**PS O-35:4**

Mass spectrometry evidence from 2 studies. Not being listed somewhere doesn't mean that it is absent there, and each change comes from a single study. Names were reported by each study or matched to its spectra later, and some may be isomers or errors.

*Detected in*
• A375 cells (Homo sapiens) — 1 study
• frontal cortex (Homo sapiens) — 1 study

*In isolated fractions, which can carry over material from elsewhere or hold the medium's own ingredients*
• frontal cortex, extracellular vesicles (Homo sapiens) — 1 study